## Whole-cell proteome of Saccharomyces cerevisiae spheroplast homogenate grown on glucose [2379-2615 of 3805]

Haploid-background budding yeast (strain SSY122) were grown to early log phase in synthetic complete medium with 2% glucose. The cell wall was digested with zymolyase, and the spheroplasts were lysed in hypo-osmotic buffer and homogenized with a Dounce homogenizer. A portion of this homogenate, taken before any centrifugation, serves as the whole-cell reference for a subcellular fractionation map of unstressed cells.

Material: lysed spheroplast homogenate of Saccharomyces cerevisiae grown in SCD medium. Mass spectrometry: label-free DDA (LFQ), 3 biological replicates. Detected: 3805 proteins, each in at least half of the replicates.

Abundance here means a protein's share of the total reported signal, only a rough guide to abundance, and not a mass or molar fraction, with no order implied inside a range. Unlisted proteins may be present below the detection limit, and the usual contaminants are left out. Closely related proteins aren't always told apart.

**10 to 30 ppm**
- ACE2
- AFG1
- AIM23
- AOS1
- ARH1
- ATG17
- AVT3
- BEM4
- BNA5
- BOL1
- BPT1
- BUD14
- BUD17
- BUG1
- CAB5
- CAR2
- CDC123
- CDC24
- CDC50
- CET1
- CLP1
- CMK2
- CNA1
- COG2
- COG7
- COQ8
- COQ9
- COX14
- CPR8
- CTK1
- CTK2
- CTR1
- CUZ1
- DBF2
- DRN1
- EAF3
- EBS1
- ECM32
- EGO2
- EMA19
- ENV9
- ERJ5
- ERP5
- EXO84
- FAF1
- FAR8
- FET4
- FIS1
- FMP10
- FMP27
- FMP32
- FOL1
- FOL3
- FPK1
- FPS1
- FSH2
- FYV7
- FZO1
- GAL11
- GAT1
- GEA2
- GEF1
- GNT1
- GON7
- GPB1
- GRX6
- GSH1
- GTT3
- HEM4
- HFI1
- HIP1
- HNT2
- HRT1
- HSL1
- HSP31
- ICE2
- IGO1
- INM1
- INP54
- IOC3
- ISN1
- ISU2
- ISW2
- JAC1
- KEL1
- KSP1
- LGE1
- LRO1
- MAK10
- MDS3
- MED4
- MEH1
- MGR1
- MIC10
- MLF3
- MLP2
- MOT3
- MPD1
- MRH4
- MRM1
- MRPL10
- MRPL24
- MRPL27
- MRPL32
- MRPL51
- MRPL9
- MRPS16
- MRS3
- MSH6
- MSI1
- MTF1
- MTO1
- MXR2
- MYO3
- NAM2
- NCS2
- NGL2
- NGR1
- NMA2
- NMD4
- NPL4
- NRK1
- NST1
- NTE1
- NUP116
- OPI1
- ORM1
- PAN3
- PAP2
- PBN1
- PBP2
- PDE2
- PDP3
- PDS5
- PEP3
- PEP8
- PET127
- PEX14
- PEX3
- PGA1
- PHO81
- PIK1
- PIN3
- PKH3
- POL1
- POL12
- POL2
- POP6
- PPN1
- PRP42
- PSY2
- PTK2
- RAD26
- RAD51
- REF2
- RGD1
- RGD2
- RIM8
- RML2
- RNH202
- RNT1
- RRD2
- RSC3
- RSC30
- RSM18
- RTT103
- SAP1
- SAP185
- SEC3
- SGF73
- SHY1
- SIN4
- SIS2
- SKI6
- SKN7
- SLG1
- SLK19
- SMB1
- SMM1
- SNA4
- SNF2
- SNU66
- SOL1
- SOP4
- SRY1
- SSQ1
- SUM1
- SWH1
- SWI4
- SYG1
- TAF10
- TAH18
- TBF1
- TDA2
- TDH1
- TES1
- TEX1
- TFA1
- TFG2
- TIM12
- TLG2
- TOD6
- TPK2
- TRS20
- TRS31
- TRS33
- TSR3
- UBP2
- UFE1
- UIP3
- UME6
- URK1
- VID27
- VMA16
- VMS1
- VNX1
- VPS75
- YCH1
- YDL144C
- YDR061W
- YDR248C
- YER034W
- YGL041W-A
- YHL017W
- YIP5
- YJL068C
- YML096W
- YMR130W
- YMR310C
- YNL050C
- YOR020W-A
- YPL245W
- YPR089W
- YPT10
- YRB30
- YRF1-6/YRF1-7/YRF1-3/…
- ZRG8